Title: RPP5 (Disease resistance protein RPP5), Arabidopsis thaliana

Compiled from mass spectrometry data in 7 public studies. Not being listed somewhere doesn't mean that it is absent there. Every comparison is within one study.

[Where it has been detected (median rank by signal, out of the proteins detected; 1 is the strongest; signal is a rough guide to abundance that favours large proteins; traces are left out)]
  whole plant | #3700 of 7300 (2 studies, 2000 to 5400)

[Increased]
  leaves of 28-day-old Arabidopsis thaliana plants | pNHP1 line vs wild type | 2.2× (n=3)
  leaves of 28-day-old Arabidopsis thaliana plants | pNHP2 line vs wild type | 2.3× (n=3)
  whole Arabidopsis thaliana plants | var1-1 mutant vs wild type, under cold stress at 12 °C | 2.3× (n=3)
  Arabidopsis thaliana plants | nitrogen starvation vs control with nitrogen, in atg7 knockout | 2× (n=4)

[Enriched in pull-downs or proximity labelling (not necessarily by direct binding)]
  GFP-trap pull-downs from rosette leaves of Arabidopsis thaliana 6 h after Pf0-1 avrRps4 infiltration | YFP-PAD4 pull-down vs YFP alone | quantified only in PAD4 WT (n=4)
  GFP-trap pull-downs from nuclei of Arabidopsis thaliana shoot tissue | CHR4 pull-down vs YFP alone | quantified only in CHR4 bait (n=3)